Title: Mus musculus Prune2 – Protein prune homolog 2 [Q52KR3]

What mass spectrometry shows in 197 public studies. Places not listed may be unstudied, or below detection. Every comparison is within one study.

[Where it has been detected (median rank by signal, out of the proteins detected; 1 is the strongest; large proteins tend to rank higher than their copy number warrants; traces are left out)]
hepatoma cells: no. 310 of 8600 (1 study)
MEF cells: no. 400 of 5100 (1 study)
muscle stem cells: no. 1000 of 6900 (1 study)
quadriceps muscle: no. 730 of 3100 (1 study)
NSC-34 cells: no. 1300 of 6300 (1 study)
dorsal root ganglion: no. 1500 of 7900 (3 studies, 530 to 1800)
cerebellum: no. 1300 of 6000 (7 studies, 690 to 2900)
embryonic fibroblasts: no. 1700 of 7300 (8 studies, middle half 1300 to 2500)
pancreatic islets: no. 1900 of 8400 (3 studies, 1800 to 3400)
C2C12 myotubes: no. 1300 of 3700 (4 studies, 1100 to 1600)
olfactory bulb: no. 1300 of 3600 (3 studies, 900 to 1300)
J774A.1 cells: no. 1800 of 5900 (1 study)
fibroblasts: no. 2100 of 7900 (1 study)
ovary: no. 2100 of 7900 (1 study)
primary myoblasts: no. 1700 of 5000 (2 studies, 1400 to 2000)
C2C12 cells: no. 1800 of 6100 (2 studies, 1700 to 1900)
brain endothelial cells: no. 2000 of 7200 (1 study)
spinal cord: no. 1400 of 3500 (3 studies, 1300 to 2200)
midbrain: no. 1700 of 5100 (1 study)
heart left ventricle: no. 1800 of 5000 (3 studies, 1700 to 2600)
nucleus accumbens: no. 1900 of 5400 (1 study)
hypothalamus: no. 2100 of 6200 (6 studies, 1200 to 3200)
dentate gyrus: no. 1900 of 4700 (1 study)
cortical astrocytes: no. 2200 of 6500 (1 study)
cardiomyocytes: no. 2100 of 5800 (2 studies, 1100 to 3200)
RAW264.7 cells: no. 2300 of 6200 (1 study)
C2C12 myoblasts: no. 1200 of 1700 (1 study)
TtT/GF cells: no. 1300 of 2000 (1 study)
tenocytes: no. 2300 of 6200 (1 study)
ML-1 cells: no. 2500 of 7000 (1 study)
Purkinje cells: no. 1600 of 2600 (1 study)
skin fibroblasts: no. 2200 of 5400 (1 study)
corpus callosum: no. 2200 of 5100 (2 studies)
NIH-3T3 cells: no. 2400 of 5700 (5 studies, 870 to 4500)
kidney glomerulus: no. 3000 of 8800 (1 study)
bone marrow inflammatory monocytes: no. 2600 of 6700 (1 study)
striatum: no. 2400 of 5400 (6 studies, 1200 to 3000)
sciatic nerve: no. 2400 of 5500 (6 studies, 1300 to 3100)
brain: no. 2500 of 5800 (26 studies, middle half 2000 to 3100)
cultured hippocampal neurons: no. 2200 of 4400 (1 study)
cortical GFP-negative cells: no. 2400 of 4700 (1 study)
3T3-L1 adipocytes: no. 1900 of 3000 (1 study)
bone marrow-derived macrophages: no. 2700 of 5700 (2 studies, 2000 to 3300)
thalamus: no. 3400 of 8800 (1 study)
pericytes: no. 2600 of 5000 (1 study)
immortalized bone marrow-derived macrophages: no. 2800 of 5700 (2 studies, 2000 to 3500)
cerebral cortex: no. 3000 of 6800 (7 studies, 2300 to 4400)
retina: no. 3100 of 6700 (4 studies, 2000 to 3700)
hippocampus: no. 2800 of 5300 (23 studies, middle half 2300 to 3000)
cortex: no. 2800 of 5400 (2 studies)
right ventricle: no. 2700 of 4900 (2 studies, 2200 to 3100)
microglia: no. 3500 of 8500 (2 studies, 3100 to 3900)
nucleus pulposus: no. 2500 of 4300 (1 study)
heart: no. 2700 of 4800 (11 studies, middle half 1700 to 2900)
Neuro-2a cells: no. 3300 of 6900 (3 studies, 1300 to 4000)
alveolar macrophages: no. 2500 of 4000 (1 study)
skeletal muscle: no. 2500 of 3800 (1 study)
left ventricle: no. 3000 of 4900 (4 studies, 1500 to 3300)
diaphragm: no. 3300 of 6100 (1 study)
left atrium: no. 3200 of 5300 (2 studies, 3100 to 3400)
prefrontal cortex: no. 3600 of 6200 (3 studies, 2900 to 4500)
mini-oocytes: no. 3600 of 6000 (1 study)
Hepa 1-6 cells: no. 4100 of 7800 (1 study)
visceral adipose tissue: no. 3700 of 6400 (2 studies, 1400 to 6100)
right atrium: no. 3700 of 5500 (2 studies, 3500 to 3900)
LLC cells: no. 3700 of 5500 (1 study)
gonadal white adipocytes: no. 4500 of 7600 (1 study)
podocytes: no. 4500 of 7400 (1 study)
subcutaneous white adipose tissue: no. 4100 of 6100 (1 study)
spinal cord macrophages: no. 5100 of 8400 (1 study)
colon: no. 5600 of 9400 (2 studies, 5300 to 5800)
thoracic aorta: no. 5100 of 7900 (1 study)
glomeruli: no. 6000 of 9700 (1 study)
MIN6 cells: no. 5600 of 8300 (1 study)

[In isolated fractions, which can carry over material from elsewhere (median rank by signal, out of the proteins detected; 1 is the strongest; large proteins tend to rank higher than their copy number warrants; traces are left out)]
spinal cord, insoluble fraction: no. 440 of 3800 (1 study)
C2C12 cells, cytoplasm: no. 1600 of 6900 (1 study)
hippocampus, cytosol: no. 2300 of 7800 (1 study)
cerebral cortex, synaptosomes: no. 2400 of 8100 (1 study)

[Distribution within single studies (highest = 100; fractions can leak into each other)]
left ventricle 100, right ventricle 55, left atrium 22, right atrium 12
brain 100, liver 19, kidney 17
brain 100, heart 37, subcutaneous white adipose tissue 25, lung 20, down to bone marrow 13
dorsal root ganglion 100, dorsal spinal cord 69, sciatic nerve 64
cerebellum 100, olfactory bulb 73, striatum 53, hippocampus 49, down to septum 43

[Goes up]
tibial bone marrow of adult male C57BL/6JCrl mice; adenine-induced chronic kidney disease vs control diet, both vehicle-treated: 1.9-fold (n=5)
brain of C57BL/6J mice; 4 weeks vs 1 week of age: 4.6-fold (n=9)
mouse CCE embryonic stem cells; catalytic-mutant LSD1 (A540E/K662A) rescue vs Lsd1 knockout: 1.3-fold (n=4)
mouse EPP2 pancreatic cancer cells with doxycycline-induced Cas9; Ctu1 knockout vs control, both with 50 nM rapamycin: 1.5-fold (n=5)
mouse EPP2 pancreatic cancer cells with doxycycline-induced Cas9; Elp3 knockout vs control, both with 50 nM rapamycin: 1.6-fold (n=5)
mouse EPP2 pancreatic cancer cells with doxycycline-induced Cas9; 50 nM rapamycin (40 h) vs DMSO in Ctu1 knockout cells: 1.5-fold (n=5)
left ventricle of male C57BL/6J mice; old (20 months) vs young (3 months): 1.8-fold (n=5)
lung of adult C57BL/6J mice; bleomycin (21 days) vs PBS, in wild type: 1.3-fold (n=3)
right atrium of male C57BL/6J mice; old (20 months) vs young (3 months): 1.7-fold (n=5)
right ventricle of male C57BL/6J mice; old (20 months) vs young (3 months): 1.6-fold (n=5)
subcutaneous white adipose tissue of male C57BL/6J mice; cold (5 °C) vs thermoneutral (30 °C), 3 weeks: 2.3-fold (n=5)

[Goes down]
secreted proteins in concentrated culture supernatant of mouse 9091 pancreatic cancer cells; trametinib plus nintedanib (3 days) vs untreated: 32-fold (n=3)
secreted proteins in concentrated culture supernatant of mouse 9091 pancreatic cancer cells; trametinib plus nintedanib (7 days) vs untreated: 35-fold (n=3)
cultured dorsal root ganglion explants of adult wild-type mice; oxaliplatin (50 uM, 48 h) vs vehicle: 1.7-fold (n=4)
cultured dorsal root ganglion explants of adult wild-type mice; oxaliplatin (25 uM, 48 h) vs vehicle: 1.6-fold (n=4)
immortalized mouse embryonic fibroblasts; Clpp knockout vs control, both with non-targeting siRNA: quantified only in control (n=3)
immortalized mouse embryonic fibroblasts; Clpp knockout plus Lonp1 knockdown vs control: quantified only in control (n=3)
chromatin purified by SPACE from 46C mouse embryonic stem cells; 2i + LIF medium vs serum + LIF medium: 1.6-fold (n=2)
NP-40 soluble fraction of left ventricles of 14-17 week old mice; Rbm20 P635L knock-in vs wild type: 1.6-fold (n=6)
Lin-negative leukemia stem cells sorted from spleens of leukemic mice; Slc6a6 (TauT) knockout vs wild type: 3.2-fold (n=5)
mouse MBEC4 brain microvascular endothelial cells; GCN2iB vs DMSO, in normal arginine medium: 1.6-fold (n=3)
metaphase II oocytes of mice; zona pellucida removed vs with zona pellucida: 3.1-fold (n=3)
mouse NIH-3T3 fibroblasts; valinomycin vs vehicle: 2.3-fold (n=3)
YFP-high sorted Purkinje neurons of mice; Mfn2 knockout vs control, at 8 weeks: 1.7-fold (n=3)
retina of Oat mutant mouse line; Oat knockout vs heterozygous: 1.7-fold (n=4)

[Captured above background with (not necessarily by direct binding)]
streptavidin pull-downs from plantar paw skin of adult mice fed biotin water; Advillin-Cre TurboID vs Cre-negative control, both given biotin water: quantified only in TurboID peripheral terminals (n=9)
pull-downs with biotinylated peptides from sciatic nerve axoplasm of mice; R3 peptide pull-down vs A3 control peptide pull-down: quantified only in R3 peptide (n=3)
streptavidin pull-downs from striatum of adult mice with APEX2 expressed in dopaminergic neurons; APEX2 labeling vs APEX2-negative control: quantified only in Str APEX2 (n=4)

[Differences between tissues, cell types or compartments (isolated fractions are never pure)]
Mus musculus; isolated brain endothelial cells vs full brain tissue: quantified only in Full brain (n=4)
Mus musculus synaptic membranes; cerebellum vs hippocampus, males: 4.8-fold higher (n=4)
Mus musculus; cerebellum vs frontal cortex: 2.1-fold higher (n=8)
Mus musculus; kidney vs brain: 6-fold lower (n=2)
heart tissue of mice; left atrium vs left ventricle: 4.6-fold lower (n=3)
Mus musculus; liver vs brain: 5.3-fold lower (n=2)
heart tissue of mice; right atrium vs right ventricle: 3.4-fold lower (n=3)

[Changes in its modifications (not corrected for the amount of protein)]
S1022 phosphorylation (Q52KR3): ULK1/ULK2 double knockout mouse embryonic fibroblasts; HBSS starvation (1 h) vs fed DMEM, in ULK1-re-expressing cells: 1.9-fold higher (n=5)
S1022 phosphorylation (Q52KR3): muscle bundles of mice; compound 258 (2 h) vs vehicle (2 h): 3.1-fold higher (n=5)
S1022 phosphorylation (Q52KR3): mouse NIH3T3 cell clones stably expressing human Erk1; day 3 vs day 1 after plating, Erk1 R84H: 2.5-fold higher (n=3)
S1063 phosphorylation (Q52KR3): ULK1/ULK2 double knockout mouse embryonic fibroblasts; HBSS starvation (1 h) vs fed DMEM, in ULK1-re-expressing cells: 3.6-fold higher (n=5)
S1072 phosphorylation (Q52KR3): ULK1/ULK2 double knockout mouse embryonic fibroblasts; HBSS starvation (1 h) vs fed DMEM, in ULK1-re-expressing cells: 3.6-fold higher (n=5)
S1232 phosphorylation (Q52KR3): ULK1/ULK2 double knockout mouse embryonic fibroblasts; HBSS starvation (1 h) vs fed DMEM, in ULK1-re-expressing cells: 2.7-fold higher (n=5)
S1232 phosphorylation (Q52KR3): mouse NMuMG mammary epithelial cells stably expressing the indicated construct; Fgfr2 lacking exon 18 fused to Bicc1 vs full-length Fgfr2 fused to Bicc1: 1.7-fold higher (n=3)
S1450 phosphorylation (Q52KR3): 3T3-L1 adipocytes differentiated in culture from fibroblasts; insulin stimulation vs no insulin, both untreated: 2.2-fold lower (n=4)
S1450 phosphorylation (Q52KR3): ULK1/ULK2 double knockout mouse embryonic fibroblasts; HBSS starvation (1 h) vs fed DMEM, in ULK1-re-expressing cells: 2.5-fold higher (n=5)
S1518 phosphorylation (Q52KR3): mouse NIH3T3 cell clones stably expressing human Erk1; day 3 vs day 1 after plating, Erk1 R84H: 2.1-fold higher (n=3)
S1876 phosphorylation (Q52KR3): ULK1/ULK2 double knockout mouse embryonic fibroblasts; HBSS starvation (1 h) vs fed DMEM, in ULK1-re-expressing cells: 2.7-fold higher (n=5)
S1876 phosphorylation (Q52KR3): mouse NMuMG mammary epithelial cells stably expressing the indicated construct; full-length Fgfr2 overexpression vs GFP: 3.5-fold higher (n=4)
S1876 phosphorylation (Q52KR3): mouse NMuMG mammary epithelial cells stably expressing the indicated construct; Fgfr2 lacking exon 18 overexpression vs GFP: 4.3-fold higher (n=4)
S1876 phosphorylation (Q52KR3): mouse NMuMG mammary epithelial cells stably expressing the indicated construct; Fgfr2 lacking exon 18 fused to Bicc1 vs full-length Fgfr2 fused to Bicc1: 2.1-fold higher (n=3)
S1926 phosphorylation (Q52KR3): mouse NIH3T3 cell clones stably expressing human Erk1; BVD-523 vs no inhibitor, Erk1 R84S, day 3: 2.2-fold lower (n=3)
S1926 phosphorylation (Q52KR3): mouse NMuMG mammary epithelial cells stably expressing the indicated construct; Fgfr2 lacking exon 18 fused to Bicc1 vs full-length Fgfr2 fused to Bicc1: 1.9-fold higher (n=3)
S2093 phosphorylation (Q52KR3): mouse 3T3-L1 adipocytes differentiated in culture; dexamethasone vs untreated, both insulin-stimulated: 1.9-fold higher (n=4)
S2093 phosphorylation (Q52KR3): mouse 3T3-L1 adipocytes differentiated in culture; dexamethasone vs untreated, both unstimulated: 2.4-fold higher (n=4)
S2306 phosphorylation (Q52KR3): ULK1/ULK2 double knockout mouse embryonic fibroblasts; HBSS starvation (1 h) vs fed DMEM, in ULK1-re-expressing cells: 3.3-fold higher (n=5)
S2306 phosphorylation (Q52KR3): ULK1/ULK2 double knockout mouse embryonic fibroblasts; human ULK1 re-expression vs vector control, both starved in HBSS: 2.3-fold higher (n=5)
S2306 phosphorylation (Q52KR3): mouse NIH3T3 cell clones stably expressing human Erk1; day 3 vs day 1 after plating, wild-type Erk1: 2.1-fold lower (n=3)
S2540 phosphorylation (Q52KR3): ULK1/ULK2 double knockout mouse embryonic fibroblasts; HBSS starvation (1 h) vs fed DMEM, in ULK1-re-expressing cells: 3.5-fold higher (n=5)
S2638 phosphorylation (Q52KR3): ULK1/ULK2 double knockout mouse embryonic fibroblasts; HBSS starvation (1 h) vs fed DMEM, in ULK1-re-expressing cells: 3-fold higher (n=5)
S2710 phosphorylation (Q52KR3): ULK1/ULK2 double knockout mouse embryonic fibroblasts; HBSS starvation (1 h) vs fed DMEM, in ULK1-re-expressing cells: 3-fold higher (n=5)
S2710 phosphorylation (Q52KR3): mouse NMuMG mammary epithelial cells stably expressing the indicated construct; full-length Fgfr2 overexpression vs GFP: quantified only in Fgfr2-FL (n=4)
S2710 phosphorylation (Q52KR3): mouse NMuMG mammary epithelial cells stably expressing the indicated construct; Fgfr2 lacking exon 18 overexpression vs GFP: quantified only in Fgfr2-dE18 (n=4)
S2710 phosphorylation (Q52KR3): mouse NMuMG mammary epithelial cells stably expressing the indicated construct; Fgfr2 lacking exon 18 fused to Bicc1 vs full-length Fgfr2 fused to Bicc1: 1.8-fold higher (n=3)
S2745 phosphorylation (Q52KR3): ULK1/ULK2 double knockout mouse embryonic fibroblasts; HBSS starvation (1 h) vs fed DMEM, in ULK1-re-expressing cells: 3-fold higher (n=5)
S2850 phosphorylation (Q52KR3): ULK1/ULK2 double knockout mouse embryonic fibroblasts; HBSS starvation (1 h) vs fed DMEM, in ULK1-re-expressing cells: 2.5-fold higher (n=5)
S2850 phosphorylation (Q52KR3): mouse NMuMG mammary epithelial cells stably expressing the indicated construct; full-length Fgfr2 overexpression vs GFP: 4.4-fold higher (n=4)
S2850 phosphorylation (Q52KR3): mouse NMuMG mammary epithelial cells stably expressing the indicated construct; Fgfr2 lacking exon 18 overexpression vs GFP: 6-fold higher (n=4)
S2850 phosphorylation (Q52KR3): mouse NMuMG mammary epithelial cells stably expressing the indicated construct; Fgfr2 lacking exon 18 fused to Bicc1 vs full-length Fgfr2 fused to Bicc1: 1.7-fold higher (n=3)
S594 phosphorylation (Q52KR3): ULK1/ULK2 double knockout mouse embryonic fibroblasts; HBSS starvation (1 h) vs fed DMEM, in ULK1-re-expressing cells: 2.7-fold higher (n=5)
S679 phosphorylation (Q52KR3): mouse NIH3T3 cell clones stably expressing human Erk1; day 3 vs day 1 after plating, wild-type Erk1: 3.7-fold lower (n=3)
S696 phosphorylation (Q52KR3): ULK1/ULK2 double knockout mouse embryonic fibroblasts; HBSS starvation (1 h) vs fed DMEM, in ULK1-re-expressing cells: 2.1-fold higher (n=5)
S696 phosphorylation (Q52KR3): mouse NMuMG mammary epithelial cells stably expressing the indicated construct; Fgfr2 lacking exon 18 fused to Bicc1 vs full-length Fgfr2 fused to Bicc1: 2.7-fold higher (n=3)
S878 phosphorylation (Q52KR3): ULK1/ULK2 double knockout mouse embryonic fibroblasts; HBSS starvation (1 h) vs fed DMEM, in ULK1-re-expressing cells: 1.9-fold higher (n=5)
S878 phosphorylation (Q52KR3): mouse NMuMG mammary epithelial cells stably expressing the indicated construct; Fgfr2 lacking exon 18 fused to Bicc1 vs full-length Fgfr2 fused to Bicc1: 2-fold higher (n=3)
T2312 phosphorylation (Q52KR3): ULK1/ULK2 double knockout mouse embryonic fibroblasts; HBSS starvation (1 h) vs fed DMEM, in ULK1-re-expressing cells: 2.3-fold higher (n=5)
T585 phosphorylation (Q52KR3): mouse 3T3-L1 adipocytes differentiated in culture; insulin (100 nM, 10 min) vs no insulin, in TNF-treated cells: 2.1-fold lower (n=4)